# TLE family member 5 (TLE5) in Homo sapiens

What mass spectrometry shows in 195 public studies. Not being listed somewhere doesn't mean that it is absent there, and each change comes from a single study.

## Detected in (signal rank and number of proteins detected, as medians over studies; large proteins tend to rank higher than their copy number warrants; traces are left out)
Merkel cell carcinoma xenograft tumor (Homo sapiens with Mus musculus) | rank 1000 of 11000 (1 study)
medulloblastoma tumor | rank 1700 of 8300 (1 study)
OPM-2 cells | rank 1800 of 8100 (1 study)
PEO1 cells | rank 1600 of 6300 (1 study)
LPS141 cells | rank 1800 of 6600 (1 study)
QBI-293 cells | rank 2100 of 7000 (1 study)
Flp-In 293 cells | rank 2400 of 7700 (1 study)
medulloblastoma | rank 2600 of 7700 (2 studies, 1600 to 3600)
naive T cells | rank 2200 of 5400 (1 study)
Mast97 cells | rank 2900 of 8700 (1 study)
HEK293 Flp-In cells | rank 2900 of 8400 (1 study)
HMy2.C1R cells | rank 2800 of 7700 (1 study)
neural progenitor cells | rank 2400 of 5700 (1 study)
neural stem cells | rank 3000 of 8400 (2 studies)
MCF-7 cells | rank 2900 of 7600 (4 studies, 2800 to 5400)
prostate cancer cells | rank 3300 of 9600 (1 study)
telencephalic organoids | rank 2600 of 5900 (1 study)
LP-1 cells | rank 3100 of 8100 (1 study)
mobilized peripheral blood CD34+ cells | rank 3100 of 8300 (1 study)
IMR-90 cells | rank 3000 of 7500 (1 study)
colorectal cancer organoids | rank 2800 of 6400 (1 study)
SK-N-BE(2)-C cells | rank 2400 of 4700 (1 study)
double-positive cells | rank 2700 of 5800 (1 study)
CD34+ hematopoietic stem/progenitor cells | rank 3000 of 7000 (1 study)
bone marrow plasma cells | rank 2300 of 3900 (1 study)
KCNR cells | rank 3400 of 8700 (1 study)
iPSC-derived cardiomyocytes | rank 3400 of 8600 (2 studies, 2000 to 4800)
MDA-MB-468 cells | rank 3800 of 11000 (1 study)
peripheral blood leukocytes | rank 2400 of 4100 (1 study)
peripheral blood mononuclear cells | rank 2900 of 5900 (2 studies, 2600 to 3200)
Hs 578T cells | rank 2800 of 5500 (1 study)
HEK293A cells | rank 2500 of 4400 (1 study)
neurons | rank 2900 of 5800 (1 study)
MAST109 cells | rank 3600 of 8700 (1 study)
colon | rank 2600 of 4800 (1 study)
memory T cells | rank 2800 of 5500 (1 study)
aortic endothelial cells | rank 3600 of 8600 (1 study)
MelJuSo cells | rank 3100 of 6700 (1 study)
prostate cancer organoids | rank 3300 of 7100 (1 study)
SK-N-BE(2) cells | rank 3200 of 6800 (2 studies, 2200 to 4200)
lung endothelial cells | rank 3600 of 8500 (1 study)
Jurkat cells | rank 3200 of 6500 (9 studies, middle half 2700 to 3600)
head and neck squamous cell carcinoma tumor | rank 3800 of 9200 (1 study)
MV4-11 cells | rank 3300 of 7000 (4 studies, 2500 to 5400)
brain endothelial cells | rank 3600 of 8500 (1 study)
OCI-AML3 cells | rank 2600 of 4300 (1 study)
leukemic stem/progenitor cells | rank 3500 of 7800 (1 study)
chronic lymphocytic leukemia cells | rank 2500 of 4000 (2 studies, 2400 to 2700)
LNCaP cells | rank 3200 of 6300 (3 studies, 2400 to 3400)
liver endothelial cells | rank 3700 of 8400 (1 study)
cardiac endothelial cells | rank 3700 of 8400 (1 study)
SW480 cells | rank 3500 of 7500 (4 studies, 2800 to 5400)
BT-474 cells | rank 3600 of 8000 (2 studies, 3100 to 4200)
patient-derived glioblastoma cells | rank 2600 of 4100 (1 study)
blood outgrowth endothelial cells | rank 3900 of 8300 (1 study)
HEK293 cells | rank 3800 of 8200 (10 studies, middle half 3300 to 5100)
pancreatic islets | rank 3600 of 6900 (1 study)
kidney endothelial cells | rank 4000 of 8500 (1 study)
Ewing sarcoma cells | rank 3700 of 7300 (1 study)
T47D cells | rank 3000 of 4800 (1 study)
EBC-1 cells | rank 3700 of 7100 (1 study)
COR-L24 cells | rank 4100 of 8500 (1 study)
hESC-derived organoids | rank 3800 of 7200 (1 study)
NCI-H660 cells | rank 4400 of 9500 (1 study)
cholangiocytes | rank 3900 of 7500 (1 study)
endothelial colony forming cells | rank 4200 of 8300 (1 study)
HUVEC | rank 4300 of 8900 (2 studies, 3200 to 5500)
breast tumor | rank 3200 of 4900 (1 study)
HAP1 cells | rank 3900 of 7300 (6 studies, 2600 to 5700)
U2OS cells | rank 4200 of 8100 (4 studies, 3800 to 6400)
OV81.2 cells | rank 4000 of 7200 (1 study)
HT-1080 cells | rank 4400 of 8900 (1 study)
MD55A3 cells | rank 4200 of 7700 (1 study)
OVCAR-3 cells | rank 4100 of 7300 (1 study)
D283 Med cells | rank 4700 of 9600 (1 study)
TIG-3 cells | rank 3900 of 6700 (1 study)
SH-SY5Y cells | rank 4300 of 8100 (8 studies, middle half 3600 to 4600)
LS180 cells | rank 5000 of 11000 (1 study)
MDA-MB-231 cells | rank 4700 of 9300 (4 studies, 2800 to 5700)
induced neurons | rank 4500 of 8700 (2 studies, 4400 to 4700)
PC-3 cells | rank 4500 of 8300 (2 studies, 2600 to 6300)
iPSC-derived midbrain progenitor cells | rank 4000 of 6700 (1 study)
HEK293T cells | rank 4100 of 7000 (12 studies, middle half 3300 to 4800)
iPSC-derived neurons | rank 4300 of 7500 (2 studies, 4100 to 4400)
U937 cells | rank 3800 of 5800 (2 studies, 2600 to 5000)
LM2 cells | rank 4200 of 7100 (1 study)
craniopharyngioma | rank 3600 of 5300 (1 study)
cerebral organoids | rank 4400 of 7500 (3 studies, 2000 to 4500)
K562 cells | rank 4300 of 7100 (5 studies, 3900 to 4800)
colorectal tumor | rank 5200 of 10000 (1 study)
A549-ACE2 cells (Homo sapiens with Severe acute respiratory syndrome coronavirus 2) | rank 4000 of 5700 (1 study)
OECM-1 cells | rank 4300 of 6700 (1 study)
lymphoma cell lines | rank 5100 of 9100 (1 study)
MM.1S cells | rank 4500 of 6900 (2 studies, 4400 to 4600)
melanoma cells | rank 4600 of 7400 (1 study)
MIA PaCa-2 cells | rank 4600 of 7400 (2 studies, 3800 to 5500)
mesenchymal stem cells | rank 4700 of 7500 (1 study)
iPSC-derived dopaminergic neurons | rank 5100 of 8800 (1 study)
HT-29 cells | rank 5200 of 9100 (3 studies, 5000 to 6100)
cortical organoids | rank 4200 of 6100 (1 study)
pancreatic cancer cells | rank 4400 of 6300 (1 study)
colon organoids | rank 4800 of 7500 (1 study)
embryonic stem cells | rank 5100 of 8100 (2 studies, 4000 to 6200)
NCI-H2030 cells | rank 5100 of 7900 (1 study)
KM12 cells | rank 4700 of 6700 (1 study)
A375 cells | rank 5200 of 8100 (3 studies, 4200 to 6200)
kidney tubular epithelial cells | rank 5500 of 9200 (1 study)
MEG-01 cells | rank 5000 of 7400 (1 study)
induced pluripotent stem cells | rank 5200 of 7900 (6 studies, 4400 to 6500)
PANC-1 cells | rank 5400 of 8500 (2 studies, 5100 to 5700)
HaCaT cells | rank 5600 of 9000 (2 studies, 5400 to 5800)
T-REx-293 cells | rank 5600 of 8900 (1 study)
HCT116 cells | rank 5600 of 8700 (3 studies, 2600 to 7400)
ovarian tumor | rank 5700 of 8900 (1 study)
Huh7 cells | rank 5900 of 9500 (2 studies, 5000 to 6800)
PSN1 cells | rank 5800 of 8900 (1 study)
HepG2 cells | rank 5800 of 8900 (2 studies, 5700 to 5900)
NCI-H929 cells | rank 5800 of 8500 (1 study)
Flp-In T-REx 293 cells | rank 5700 of 8300 (1 study)
iPSC-derived neural cells | rank 5800 of 8300 (1 study)
SW1463 cells | rank 5900 of 8600 (1 study)
iPSC-derived macrophages | rank 6200 of 9100 (1 study)
embryoid bodies | rank 6500 of 9500 (1 study)

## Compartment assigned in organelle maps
cytosol (UniProt gives nucleus) | HEK293 cells, SGBS preadipocytes

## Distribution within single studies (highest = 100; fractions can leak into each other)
SK-BR-3 cells 100, HCC1569 cells 90, HCC1187 cells 83, LCC2 cells 74, down to HCC1937 cells 46
HCC1419 cells 100, T47D cells 82, MCF7 cells 67, MDA-MB-157 cells 64, down to CAL-51 cells 39
COR-L24 cells 100, TT cells 28, KYSE-270 cells 7
Jurkat cells 100, CAL-33 cells 88, HEK293T cells 34, SK-N-AS cells 25
Hep3B cells 100, SNU-182 cells 89, HuH-1 cells 64, SNU-387 cells 57, down to PLC/PRF/5 cells 11
Hep3B cells 100, SNU-182 cells 89, HuH-1 cells 64, SNU-387 cells 56, down to PLC/PRF/5 cells 11

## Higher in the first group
doxycycline-induced EWSR1-FLI1 knockdown vs untreated, in human CHLA-10 Ewing sarcoma cells with doxycycline-inducible EWSR1-FLI1 shRNA: 1.7× (n=3)
cortical organoids (IDMA medium) vs undifferentiated iPSCs, in 10-week cortical organoids differentiated from human induced pluripotent stem cells vs human induced pluripotent stem cells (UCLiOO017-A-1 line): 1.7× (n=3)
Torin vs DMSO, in cultured human cells (FamC set): 1.4× (n=4)
gefitinib-resistant HCC827/GR vs parental HCC827, in human HCC827 lung adenocarcinoma cells: 2.1× (n=3)
AIFM1 knockout vs wild type, in AIFM1 complex size-exclusion fractions (100-200 kDa) of lysates from human HEK293T cells: quantified only in AIFM1 KO (n=4)
MG132 (from 2 h after infection) vs no MG132, in vaccinia virus infection at 12 h, in human HFFF-TERT fibroblasts: 2.6× (n=3)
sodium butyrate plus IL-5 (5 days) vs undifferentiated, in human HL-60 clone 15 cells: quantified only in Butyrate + IL-5 (n=4)
8 uM Bortezomib (4 h) vs untreated, senescent cells, in human IMR90 lung fibroblasts: 1.5× (n=4)
Ngn2-induced neurons (18 days) vs hiPSCs, in human hiPSC-derived Ngn2-induced neurons vs human hiPSCs: 4.2× (n=2)
day 6 vs day 0 of neuronal differentiation, in H9 human embryonic stem cells differentiating into induced neurons by NGN2 induction: 1.4× (n=2)
day 8 vs day 0 of neuronal differentiation, in H9 human embryonic stem cells differentiating into induced neurons by NGN2 induction: 1.6× (n=2)
day 10 vs day 0 of neuronal differentiation, in H9 human embryonic stem cells differentiating into induced neurons by NGN2 induction: 2× (n=2)
day 12 vs day 0 of neuronal differentiation, in H9 human embryonic stem cells differentiating into induced neurons by NGN2 induction: 2.2× (n=2)
Torin vs untreated, in quintuple ER-phagy receptor knockout, in day-12 induced neurons derived from human H9 embryonic stem cells: 1.5× (n=3)
day 7 of neuronal induction vs undifferentiated iPSCs, in human iPSC-derived cells carrying doxycycline-inducible NGN2, cultured feeder-free: 1.7× (n=3)
day 14 of neuronal induction vs undifferentiated iPSCs, in human iPSC-derived cells carrying doxycycline-inducible NGN2, cultured feeder-free: 1.8× (n=3)
day 15 of differentiation vs day 0, wild type, in human LUHMES cells differentiated towards neurons in culture: 3.5× (n=3)
long-term estrogen-deprived (LTED) vs parental, both serum-starved and unstimulated, in human MCF7 breast cancer cells: 1.9× (n=3)
long-term estrogen-deprived (LTED) cells in their own estrogen-free medium vs parental cells in normal medium, in human MCF7 breast cancer cells: 1.7× (n=3)
long-term estrogen deprivation vs parental regular medium, in human MCF7 breast cancer cells: 1.8× (n=3)
day 120 vs day 40 in hSYN1::dTomato+ neurons, in hSYN1::dTomato-positive cells FACS-sorted from telencephalic organoids grown from human H9 dual reporter stem cells: 1.4× (n=3)
8 days vs 0 min of differentiation, in human pluripotent stem cells differentiating into cerebral organoids: 1.6× (n=4)
Semliki Forest virus infection vs mock, in human THP-1 cells: quantified only in SFV infected (n=4)

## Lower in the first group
22Rv1 prostate cancer cells vs benign RWPE-1 cells, both in MEM, in human 22Rv1 prostate cancer cells vs human RWPE-1 benign prostate epithelial cells: 2× (n=3)
CR-1-31-B (10 nM, 36 h) vs DMSO, in human A375 melanoma cells: quantified only in A375 DMSO (n=4)
EBV infection (2 days) vs uninfected, in primary B cells isolated from human peripheral blood and cultured: 1.6× (n=3)
EBV infection (4 days) vs uninfected, in primary B cells isolated from human peripheral blood and cultured: 1.9× (n=3)
EBV infection (7 days) vs uninfected, in primary B cells isolated from human peripheral blood and cultured: 1.9× (n=3)
EBV infection (14 days) vs uninfected, in primary B cells isolated from human peripheral blood and cultured: 2× (n=3)
EBV infection (28 days) vs uninfected, in primary B cells isolated from human peripheral blood and cultured: 1.9× (n=3)
SARS-CoV-2 infection vs mock, both vehicle-treated, in primary normal human bronchial epithelial cells (NHBE) grown in culture: 2.7× (n=6)
96 h after BCR stimulation vs before stimulation, in primary chronic lymphocytic leukemia B cells from peripheral blood of patients, cultured ex vivo: 3.4× (n=6)
cortical organoids (BrainPhys medium) vs undifferentiated iPSCs, in 10-week cortical organoids differentiated from human induced pluripotent stem cells vs human induced pluripotent stem cells (UCLiOO017-A-1 line): 1.8× (n=3)
invasive carcinoma vs FOXJ1-negative epithelium, in laser-microdissected epithelial cells from human fallopian tube lesions and high-grade serous carcinoma: 1.5× (n=6)
BRG1 knockout after 8 months vs early time point, in human HCT116 colorectal cancer cells: 1.4× (n=2)
indisulam (24 h) vs DMSO, in human HCT116 cells: 1.9× (n=6)
BI03058451 (1 µM, 24 h) vs DMSO, in human HEK293 cells: 1.3× (n=3)
cycloheximide (100 µg/ml, 24 h) vs DMSO, in human HEK293 cells: 1.4× (n=3)
hypoxia (1% O2, 1 week) vs normoxia (21% O2), in human HEK293 wild-type cells: 2.2× (n=3)
14 days on 3D PDMS scaffolds vs day 0, in CD34-positive hematopoietic stem cells from mobilized peripheral blood of healthy donors, expanded in vitro: 1.9× (n=4)
simvastatin (25 µM, 48 h) vs vehicle control, in human HepG2 cells: quantified only in control (n=3, technical repeats)
narciclasine (24 h) vs DMSO, in human HMC3 microglial cells: 2.4× (n=3)
Torin2 (24 h) vs DMSO, in human HMC3 microglial cells: 3.4× (n=3)
day 2 vs day 0 of neuronal differentiation, in H9 human embryonic stem cells differentiating into induced neurons by NGN2 induction: 1.3× (n=2)
10 nM R1881 vs ethanol vehicle, in human LNCaP cells grown in charcoal-stripped serum medium: 2.5× (n=3)
compound T (48 h) vs DMSO, in human LNCaP cells: 2.6× (n=3)
compound T (48 h) vs DMSO, in human NCI-H660 cells: 1.9× (n=3)
JWJ-01-306 (5 days) vs DMSO, in human pancreatic ductal adenocarcinoma cells: 1.7× (n=3)
PC3 prostate cancer cells vs benign RWPE-1 cells, both in MEM, in human PC3 prostate cancer cells vs human RWPE-1 benign prostate epithelial cells: 1.5× (n=3)
compound T (48 h) vs DMSO, in human PC3 cells: 5.4× (n=3)
KSFM vs MEM culture medium in RWPE-1 cells, in human RWPE-1 benign prostate epithelial cells: 2.4× (n=3)
10 µM TBBPA vs DMSO (4 days), in in vitro differentiated human SGBS adipocytes: 1.9× (n=4)
10 µM TCBPA vs DMSO (8 days), in in vitro differentiated human SGBS adipocytes: 2.3× (n=4)
FT671 vs DMSO, undifferentiated, in human SH-SY5Y neuroblastoma cells: 1.9× (n=3)
temozolomide for 6 days vs untreated, in human U251 glioblastoma cells under continuous temozolomide treatment: 2× (n=5)

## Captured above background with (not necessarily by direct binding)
ARNTL pull-down vs IgG, enzalutamide-resistant 42D cells, in RIME pull-downs from human 42D enzalutamide-resistant prostate cancer cells: quantified only in ARNTL 42D (n=4)
PSMA4-miniTurbo pull-down vs miniTurbo-only control pull-down, both untreated, in streptavidin pull-downs of biotinylated proteins from human HEK293 (Flp-In T-REx) cells expressing PSMA4-miniTurbo vs streptavidin pull-downs of biotinylated proteins from human HEK293 (Flp-In T-REx) cells expressing miniTurbo alone: 3× (n=4)
anti-CCT3 IP vs mock IgG IP, nuclear fraction, in pull-downs from the nuclear fraction of DSP-crosslinked human HEK293-F cells: quantified only in nucleus CCT3 (n=4)
UltraID-MALT1 wild type vs UltraID-P2A-MALT1 control, in streptavidin pull-downs of biotin-labelled proteins from MALT1-knockout Jurkat cells reconstituted with UltraID constructs: quantified only in UltraID-MALT1 wt (n=3)
ARNTL pull-down vs IgG, cells in FBS, in RIME pull-downs from human LNCaP prostate cancer cells: quantified only in ARNTL FBS (n=4)
ARNTL pull-down vs IgG, cells treated with enzalutamide for 48 h, in RIME pull-downs from human LNCaP prostate cancer cells: quantified only in ARNTL enzalutamide (n=4)
anti-ER pull-down vs rabbit IgG, both DMSO-treated, in RIME pull-downs from human MCF7 cells: quantified only in ER DMSO (n=4)
myc-BirA*-TLE3 proximity labelling vs myc-BirA* alone, in streptavidin pull-downs from human U2OS cells expressing myc-BirA* constructs: quantified only in TLE3 bait (n=2)

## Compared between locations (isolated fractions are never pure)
nucleus vs cytosol, resting cells, in Homo sapiens CD4+ T cells: 2× lower (n=3)
membrane/organelle fraction vs cytosol, resting cells, in Homo sapiens CD4+ T cells: 1.8× lower (n=3)
nuclear fraction vs cytoplasmic fraction, in Homo sapiens HEK293F cells: quantified only in nucleus input (n=4)
HepG2 cells vs PH5CH hepatocytes, in Homo sapiens: 2.1× lower (n=3)
neurites vs somata, wild-type ZNF804A, in Homo sapiens iPSC-derived cortical neurons: 2.2× lower (n=5)
nucleus vs cytosol, in human neural stem cells: 2.4× lower (n=4)
islets vs exocrine tissue, non-pregnant, in Homo sapiens: 2.1× higher (n=6)

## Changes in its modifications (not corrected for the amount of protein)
K30 ubiquitylation (GlyGly on lysine) (Q08117): atrial fibrillation vs sinus rhythm, in left atrial appendage tissue of patients undergoing cardiac valve surgery: 1.9× higher (n=3)
K44 acetylation (Q08117): HDAC3 knockout with catalytically inactive HDAC3 vs wild type, in human HAP1 cells: 1.4× lower (n=3)
S196 phosphorylation (Q08117): 8 days vs 0 min of differentiation, in human pluripotent stem cells differentiating into cerebral organoids: 1.7× higher (n=4)